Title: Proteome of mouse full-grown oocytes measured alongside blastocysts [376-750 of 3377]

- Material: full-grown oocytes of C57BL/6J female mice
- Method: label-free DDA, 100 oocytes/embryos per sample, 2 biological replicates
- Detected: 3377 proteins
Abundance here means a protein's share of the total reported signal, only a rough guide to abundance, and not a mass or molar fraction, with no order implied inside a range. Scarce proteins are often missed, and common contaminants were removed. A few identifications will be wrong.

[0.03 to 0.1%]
- Aco2, Aconitate hydratase, mitochondrial
- Acsl1, Long-chain-fatty-acid--CoA ligase 1
- Arcn1, Coatomer subunit delta
- Atg16l1, Autophagy-related protein 16-1
- Atp5pd, ATP synthase peripheral stalk subunit d, mitochondrial
- Caprin2, Caprin-2
- Cdv3, Protein CDV3
- Ckap5, Cytoskeleton-associated protein 5
- Coro1c, Coronin-1C
- Ctps1, CTP synthase 1
- Dcakd, Dephospho-CoA kinase domain-containing protein
- Eef1b, Elongation factor 1-beta
- Eef2k, Eukaryotic elongation factor 2 kinase
- Eif2s1, Eukaryotic translation initiation factor 2 subunit 1
- Fam3c, Protein FAM3C
- Fmnl3, Formin-like protein 3
- Fxr1, RNA-binding protein FXR1
- Gcat, 2-amino-3-ketobutyrate coenzyme A ligase, mitochondrial
- Glrx3, Glutaredoxin-3
- Gsta4, Glutathione S-transferase A4
- Hnrnpa1, Heterogeneous nuclear ribonucleoprotein A1
- Hsd17b10, 3-hydroxyacyl-CoA dehydrogenase type-2
- Hspa4l, Heat shock 70 kDa protein 4L
- Idh1, Isocitrate dehydrogenase [NADP] cytoplasmic
- Kgd4, Alpha-ketoglutarate dehydrogenase component 4
- Lrpap1, Alpha-2-macroglobulin receptor-associated protein
- Mms19, MMS19 nucleotide excision repair protein homolog
- Myl12b/Myl9, Myosin regulatory light chain 12B
- Pafah1b3, Platelet-activating factor acetylhydrolase IB subunit alpha1
- Pdhb, Pyruvate dehydrogenase E1 component subunit beta, mitochondrial
- Pgam1, Phosphoglycerate mutase 1
- Phb2, Prohibitin-2
- Plin3, Perilipin-3
- Plxnb2, Plexin-B2
- Ppib, Peptidyl-prolyl cis-trans isomerase B
- Puf60, Poly(U)-binding-splicing factor PUF60
- Rab2a/Rab2b, Ras-related protein Rab-2A
- Rgn, Regucalcin
- Rhoa, Transforming protein RhoA
- Rps3, Small ribosomal subunit protein uS3
- Rtcb, RNA-splicing ligase RtcB homolog
- Stat3, Signal transducer and activator of transcription 3
- Tm9sf2, Transmembrane 9 superfamily member 2
- Tpd52l2, Tumor protein D54
- Tpmt, Thiopurine S-methyltransferase
- Txnl1, Thioredoxin-like protein 1
- Uba2, SUMO-activating enzyme subunit 2
- Ube2i, SUMO-conjugating enzyme UBC9
- Uqcrc2, Cytochrome b-c1 complex subunit 2, mitochondrial
- Vac14, Protein VAC14 homolog
- Wdr82, WD repeat-containing protein 82

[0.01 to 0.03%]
- Aars1, Alanine--tRNA ligase, cytoplasmic
- Abcf3, ATP-binding cassette sub-family F member 3
- Abhd12, Lysophosphatidylserine lipase ABHD12
- Acaa1a, 3-ketoacyl-CoA thiolase A, peroxisomal
- Acbd3, Golgi resident protein GCP60
- Aco1, Cytoplasmic aconitate hydratase
- Acp1, Low molecular weight phosphotyrosine protein phosphatase
- Actn1, Alpha-actinin-1
- Actr2, Actin-related protein 2
- Adh5, Alcohol dehydrogenase class-3
- Adsl, Adenylosuccinate lyase
- Afg3l2, Mitochondrial inner membrane m-AAA protease component AFG3L2
- Aimp1, Aminoacyl tRNA synthase complex-interacting multifunctional protein 1
- Aimp2, Aminoacyl tRNA synthase complex-interacting multifunctional protein 2
- Aldh4a1, Delta-1-pyrroline-5-carboxylate dehydrogenase, mitochondrial
- Aldh6a1, Methylmalonate-semialdehyde/malonate-semialdehyde dehydrogenase [acylating], mitochondrial
- Anp32b, Acidic leucine-rich nuclear phosphoprotein 32 family member B
- Ap1m2, AP-1 complex subunit mu-2
- Ap2b1, AP-2 complex subunit beta
- Arpc1b, Actin-related protein 2/3 complex subunit 1B
- Arpc2, Actin-related protein 2/3 complex subunit 2
- Arpc5l, Actin-related protein 2/3 complex subunit 5-like protein
- Atg5, Autophagy protein 5
- Atl1, Atlastin-1
- Atp2c1, Calcium-transporting ATPase type 2C member 1
- Atp5po, ATP synthase peripheral stalk subunit OSCP, mitochondrial
- Atp6v0d1, V-type proton ATPase subunit d 1
- Atp6v1c1, V-type proton ATPase subunit C 1
- Bag6, Large proline-rich protein BAG6
- Banf1, Barrier-to-autointegration factor
- Bmp15, Bone morphogenetic protein 15
- Bola2, BolA-like protein 2
- Bsg, Basigin
- Btf3l4, Transcription factor BTF3 homolog 4
- C1qbp, Complement component 1 Q subcomponent-binding protein, mitochondrial
- Calu, Calumenin
- Capza2, F-actin-capping protein subunit alpha-2
- Capzb, F-actin-capping protein subunit beta
- Cast, Calpastatin
- Cd9, CD9 antigen
- Cdc37, Hsp90 co-chaperone Cdc37
- Cdc42, Cell division control protein 42 homolog
- Cdk1, Cyclin-dependent kinase 1
- Cdk5, Cyclin-dependent kinase 5
- Cdo1, Cysteine dioxygenase type 1
- Chchd2, Coiled-coil-helix-coiled-coil-helix domain-containing protein 2
- Chdh, Choline dehydrogenase, mitochondrial
- Chordc1, Cysteine and histidine-rich domain-containing protein 1
- Cisd1, CDGSH iron-sulfur domain-containing protein 1
- Clpb, Mitochondrial disaggregase
- Cmas, N-acylneuraminate cytidylyltransferase
- Cnn3, Calponin-3
- Cnot1, CCR4-NOT transcription complex subunit 1
- Cobll1, Cordon-bleu protein-like 1
- Cope, Coatomer subunit epsilon
- Copz1, Coatomer subunit zeta-1
- Cox5a, Cytochrome c oxidase subunit 5A, mitochondrial
- Cox6b1, Cytochrome c oxidase subunit 6B1
- Cox7a2, Cytochrome c oxidase subunit 7A2, mitochondrial
- Ctnnb1, Catenin beta-1
- Ctps2, CTP synthase 2
- Cyb5a, Cytochrome b5
- Cyb5b, Cytochrome b5 type B
- Dcun1d1, DCN1-like protein 1
- Ddi2, Protein DDI1 homolog 2
- Ddost, Dolichyl-diphosphooligosaccharide--protein glycosyltransferase 48 kDa subunit
- Ddt, D-dopachrome decarboxylase
- Ddx4, ATP-dependent RNA helicase DDX4
- Diaph1, Protein diaphanous homolog 1
- Dlgap4, Disks large-associated protein 4
- Dnaja3, DnaJ homolog subfamily A member 3, mitochondrial
- Dnajb11, DnaJ homolog subfamily B member 11
- Dop1b, Protein DOP1B
- Dtx2, Probable E3 ubiquitin-protein ligase DTX2
- Dync1i2, Cytoplasmic dynein 1 intermediate chain 2
- Dynll1, Dynein light chain 1, cytoplasmic
- Echs1, Enoyl-CoA hydratase, mitochondrial
- Eif2s2, Eukaryotic translation initiation factor 2 subunit 2
- Eif3a, Eukaryotic translation initiation factor 3 subunit A
- Eif3b, Eukaryotic translation initiation factor 3 subunit B
- Eif3j1/Eif3j2, Eukaryotic translation initiation factor 3 subunit J-A
- Eif3l, Eukaryotic translation initiation factor 3 subunit L
- Eif4e3, Eukaryotic translation initiation factor 4E type 3
- Eif4h, Eukaryotic translation initiation factor 4H
- Eif5, Eukaryotic translation initiation factor 5
- Eif6, Eukaryotic translation initiation factor 6
- Elavl2/Elavl4, ELAV-like protein 2
- Enpep, Glutamyl aminopeptidase
- Epb41l2, Band 4.1-like protein 2
- Erp29, Endoplasmic reticulum resident protein 29
- Esd, S-formylglutathione hydrolase
- Esrp1, Epithelial splicing regulatory protein 1
- Esyt1, Extended synaptotagmin-1
- Etfa, Electron transfer flavoprotein subunit alpha, mitochondrial
- Etfb, Electron transfer flavoprotein subunit beta
- Fam162a, Protein FAM162A
- Fdft1, Squalene synthase
- Fkbp2, Peptidyl-prolyl cis-trans isomerase FKBP2
- Fsd1, Fibronectin type III and SPRY domain-containing protein 1
- Fxr2, RNA-binding protein FXR2
- Gatd3, Glutamine amidotransferase-like class 1 domain-containing protein 3, mitochondrial
- Gbe1, 1,4-alpha-glucan-branching enzyme
- Gclm, Glutamate--cysteine ligase regulatory subunit
- Gfpt1, Glutamine--fructose-6-phosphate aminotransferase [isomerizing] 1
- Gfus, GDP-L-fucose synthase
- Gja1, Gap junction alpha-1 protein
- Gk, Glycerol kinase
- Glrx5, Glutaredoxin-related protein 5, mitochondrial
- Glud1, Glutamate dehydrogenase 1, mitochondrial
- Gnai2, Guanine nucleotide-binding protein G(i) subunit alpha-2
- Gnb1, Guanine nucleotide-binding protein G(I)/G(S)/G(T) subunit beta-1
- Gnb2, Guanine nucleotide-binding protein G(I)/G(S)/G(T) subunit beta-2
- Gnb4, Guanine nucleotide-binding protein subunit beta-4
- Grhpr, Glyoxylate reductase/hydroxypyruvate reductase
- Gspt1, Eukaryotic peptide chain release factor GTP-binding subunit ERF3A
- Gsr, Glutathione reductase, mitochondrial
- Gys1, Glycogen [starch] synthase, muscle
- H4c1, Histone H4
- Hadhb, Trifunctional enzyme subunit beta, mitochondrial
- Hars1, Histidine--tRNA ligase, cytoplasmic
- Hat1, Histone acetyltransferase type B catalytic subunit
- Hectd1, E3 ubiquitin-protein ligase HECTD1
- Hibadh, 3-hydroxyisobutyrate dehydrogenase, mitochondrial
- Hint1, Adenosine 5'-monophosphoramidase HINT1
- Hmox2, Heme oxygenase 2
- Hnrnpa2b1, Heterogeneous nuclear ribonucleoproteins A2/B1
- Hnrnpf, Heterogeneous nuclear ribonucleoprotein F
- Hnrnph1, Heterogeneous nuclear ribonucleoprotein H
- Hnrnpk, Heterogeneous nuclear ribonucleoprotein K
- Hook1, Protein Hook homolog 1
- Hpcal1, Hippocalcin-like protein 1
- Hspa1b, Heat shock 70 kDa protein 1B
- Iars1, Isoleucine--tRNA ligase, cytoplasmic
- Idh3g, Isocitrate dehydrogenase [NAD] subunit gamma 1, mitochondrial
- Igbp1, Immunoglobulin-binding protein 1
- Impdh2, Inosine-5'-monophosphate dehydrogenase 2
- Itsn2, Intersectin-2
- Ivd, Isovaleryl-CoA dehydrogenase, mitochondrial
- Izumo1r, Sperm-egg fusion protein Juno
- Kdm2b, Lysine-specific demethylase 2B
- Kpna6, Importin subunit alpha-7
- Lamb1, Laminin subunit beta-1
- Lamtor1, Ragulator complex protein LAMTOR1
- Lamtor2, Ragulator complex protein LAMTOR2
- Lamtor5, Ragulator complex protein LAMTOR5
- Lancl1, Glutathione S-transferase LANCL1
- Letm1, Mitochondrial proton/calcium exchanger protein
- Lman2, Vesicular integral-membrane protein VIP36
- Lpin2, Phosphatidate phosphatase LPIN2
- Lrpprc, Leucine-rich PPR motif-containing protein, mitochondrial
- Lrrc59, Leucine-rich repeat-containing protein 59
- Lsm1, U6 snRNA-associated Sm-like protein LSm1
- Lsm2, U6 snRNA-associated Sm-like protein LSm2
- Lypla1, Acyl-protein thioesterase 1
- Lyplal1, Lysophospholipase-like protein 1
- Map1b, Microtubule-associated protein 1B
- Mapk1, Mitogen-activated protein kinase 1
- Mapre2, Microtubule-associated protein RP/EB family member 2
- Mat2b, Methionine adenosyltransferase 2 subunit beta
- Mcm4, DNA replication licensing factor MCM4
- Me2, NAD-dependent malic enzyme, mitochondrial
- Myh10, Myosin-10
- Myo18a, Unconventional myosin-XVIIIa
- Myo6, Unconventional myosin-VI
- Naa50, N-alpha-acetyltransferase 50
- Nans, N-acetylneuraminate-9-phosphate synthase
- Nap1l1, Nucleosome assembly protein 1-like 1
- Napa, Alpha-soluble NSF attachment protein
- Nars1, Asparagine--tRNA ligase, cytoplasmic
- Naxe, NAD(P)H-hydrate epimerase
- Ndufa4, Cytochrome c oxidase subunit NDUFA4
- Ndufs1, NADH-ubiquinone oxidoreductase 75 kDa subunit, mitochondrial
- Nln, Neurolysin, mitochondrial
- Npepps, Puromycin-sensitive aminopeptidase
- Nrdc, Nardilysin
- Nucb1, Nucleobindin-1
- Nup93, Nuclear pore complex protein Nup93
- Oog1, Oogenesin-1
- Opa1, Dynamin-like GTPase OPA1, mitochondrial
- Pa2g4, Proliferation-associated protein 2G4
- Paip1, Polyadenylate-binding protein-interacting protein 1
- Pam16, Mitochondrial import inner membrane translocase subunit TIM16
- Parl, Presenilin-associated rhomboid-like protein, mitochondrial
- Patl2, Protein PAT1 homolog 2
- Pc, Pyruvate carboxylase, mitochondrial
- Pcca, Propionyl-CoA carboxylase alpha chain, mitochondrial
- Pcmt1, Protein-L-isoaspartate(D-aspartate) O-methyltransferase
- Pdha1, Pyruvate dehydrogenase E1 component subunit alpha, somatic form, mitochondrial
- Pdlim2, PDZ and LIM domain protein 2
- Pdxdc1, Pyridoxal-dependent decarboxylase domain-containing protein 1
- Pfdn2, Prefoldin subunit 2
- Pfdn5, Prefoldin subunit 5
- Pfdn6, Prefoldin subunit 6
- Pfkl, ATP-dependent 6-phosphofructokinase, liver type
- Pfn2, Profilin-2
- Pgls, 6-phosphogluconolactonase
- Pgm1, Phosphoglucomutase-1
- Pgm2l1, Glucose 1,6-bisphosphate synthase
- Pik3r1, Phosphatidylinositol 3-kinase regulatory subunit alpha
- Polr2d, DNA-directed RNA polymerase II subunit RPB4
- Polr2g, DNA-directed RNA polymerase II subunit RPB7
- Ppp1ca, Serine/threonine-protein phosphatase PP1-alpha catalytic subunit
- Ppp1r7, Protein phosphatase 1 regulatory subunit 7
- Ppp2cb, Serine/threonine-protein phosphatase 2A catalytic subunit beta isoform
- Prdx3, Thioredoxin-dependent peroxide reductase, mitochondrial
- Prpf19, Pre-mRNA-processing factor 19
- Psma6, Proteasome subunit alpha type-6
- Psma7, Proteasome subunit alpha type-7
- Psmb1, Proteasome subunit beta type-1
- Psmb3, Proteasome subunit beta type-3
- Psmb4, Proteasome subunit beta type-4
- Psmc1, 26S proteasome regulatory subunit 4
- Psmc2, 26S proteasome regulatory subunit 7
- Psmc3, 26S proteasome regulatory subunit 6A
- Psmc4, 26S proteasome regulatory subunit 6B
- Psmc5, 26S proteasome regulatory subunit 8
- Psmc6, 26S proteasome regulatory subunit 10B
- Psmd11, 26S proteasome non-ATPase regulatory subunit 11
- Psmd3, 26S proteasome non-ATPase regulatory subunit 3
- Psmd9, 26S proteasome non-ATPase regulatory subunit 9
- Pycr3, Pyrroline-5-carboxylate reductase 3
- Rab21, Ras-related protein Rab-21
- Rab3d, Ras-related protein Rab-3D
- Rab4a, Ras-related protein Rab-4A
- Rab5c, Ras-related protein Rab-5C
- Rab6a, Ras-related protein Rab-6A
- Rac1, Ras-related C3 botulinum toxin substrate 1
- Ranbp1, Ran-specific GTPase-activating protein
- Rap1b, Ras-related protein Rap-1b
- Rbbp7, Histone-binding protein RBBP7
- Rbx1, E3 ubiquitin-protein ligase RBX1
- Relch, RAB11-binding protein RELCH
- Rhot1, Mitochondrial Rho GTPase 1
- Rmdn3, Regulator of microtubule dynamics protein 3
- Rpl10a, Large ribosomal subunit protein uL1
- Rpl12, Large ribosomal subunit protein uL11
- Rpl17, Large ribosomal subunit protein uL22
- Rpl23a, Large ribosomal subunit protein uL23
- Rpl3, Large ribosomal subunit protein uL3
- Rpl5, Large ribosomal subunit protein uL18
- Rpl6, Large ribosomal subunit protein eL6
- Rpl7, Large ribosomal subunit protein uL30
- Rpl7a, Large ribosomal subunit protein eL8
- Rpl8, Large ribosomal subunit protein uL2
- Rpl9, Large ribosomal subunit protein uL6
- Rplp1, Large ribosomal subunit protein P1
- Rps11, Small ribosomal subunit protein uS17
- Rps12, Small ribosomal subunit protein eS12
- Rps13, Small ribosomal subunit protein uS15
- Rps14, Small ribosomal subunit protein uS11
- Rps17, Small ribosomal subunit protein eS17
- Rps19, Small ribosomal subunit protein eS19
- Rps3a, Small ribosomal subunit protein eS1
- Rps4x, Small ribosomal subunit protein eS4
- Rps6, Small ribosomal subunit protein eS6
- Rps7, Small ribosomal subunit protein eS7
- Rps8, Small ribosomal subunit protein eS8
- Rps9, Small ribosomal subunit protein uS4
- Ruvbl1, RuvB-like 1
- Ruvbl2, RuvB-like 2
- Sae1, SUMO-activating enzyme subunit 1
- Sars1, Serine--tRNA ligase, cytoplasmic
- Sart3, Spliceosome associated factor 3, U4/U6 recycling protein
- Scfd1, Sec1 family domain-containing protein 1
- Scp2, Sterol carrier protein 2
- Sdha, Succinate dehydrogenase [ubiquinone] flavoprotein subunit, mitochondrial
- Sec13, Protein SEC13 homolog
- Sec31a, Protein transport protein Sec31A
- Sel1l, Protein sel-1 homolog 1
- Septin2, Septin-2
- Septin7, Septin-7
- Serbp1, SERPINE1 mRNA-binding protein 1
- Sh3bgrl3, SH3 domain-binding glutamic acid-rich-like protein 3
- Ski, Ski oncogene
- Slc25a3, Solute carrier family 25 member 3
- Slc3a2, Amino acid transporter heavy chain SLC3A2
- Slc44a2, Choline transporter-like protein 2
- Smc1a, Structural maintenance of chromosomes protein 1A
- Snd1, Staphylococcal nuclease domain-containing protein 1
- Sptan1, Spectrin alpha chain, non-erythrocytic 1
- Srm, Spermidine synthase
- Stoml2, Stomatin-like protein 2, mitochondrial
- Strap, Serine-threonine kinase receptor-associated protein
- Strn, Striatin
- Sub1, Activated RNA polymerase II transcriptional coactivator p15
- Syncrip, Heterogeneous nuclear ribonucleoprotein Q
- Tbca, Tubulin-specific chaperone A
- Tbcb, Tubulin-folding cofactor B
- Tfam, Transcription factor A, mitochondrial
- Timm44, Mitochondrial import inner membrane translocase subunit TIM44
- Tjp1, Tight junction protein 1
- Tln2, Talin-2
- Tmed10, Transmembrane emp24 domain-containing protein 10
- Tmed9, Transmembrane emp24 domain-containing protein 9
- Tmem14c, Transmembrane protein 14C
- Tnpo1, Transportin-1
- Tpp2, Tripeptidyl-peptidase 2
- Trap1, Heat shock protein 75 kDa, mitochondrial
- Trim28, Transcription intermediary factor 1-beta
- Tubb3, Tubulin beta-3 chain
- Ube2l3, Ubiquitin-conjugating enzyme E2 L3
- Ube2n, Ubiquitin-conjugating enzyme E2 N
- Ube2o, (E3-independent) E2 ubiquitin-conjugating enzyme UBE2O
- Ubfd1, Ubiquitin domain-containing protein UBFD1
- Ubqln1, Ubiquilin-1
- Ubxn4, UBX domain-containing protein 4
- Uggt1, UDP-glucose:glycoprotein glucosyltransferase 1
- Uqcrfs1, Cytochrome b-c1 complex subunit Rieske, mitochondrial
- Usp14, Ubiquitin carboxyl-terminal hydrolase 14
- Usp7, Ubiquitin carboxyl-terminal hydrolase 7
- Vamp7, Vesicle-associated membrane protein 7
- Vbp1, Prefoldin subunit 3
- Vdac1, Non-selective voltage-gated ion channel VDAC1
- Vkorc1, Vitamin K epoxide reductase complex subunit 1
- Vma22, Vacuolar ATPase assembly protein VMA22
- Vps26a, Vacuolar protein sorting-associated protein 26A
- Wars1, Tryptophan--tRNA ligase, cytoplasmic
- Xpo1, Exportin-1
- Xpo7, Exportin-7
- Ywhah, 14-3-3 protein eta
- Znrd2, Protein ZNRD2
- Zp1, Zona pellucida sperm-binding protein 1
- Zp3, Zona pellucida sperm-binding protein 3
- Zw10, Centromere/kinetochore protein zw10 homolog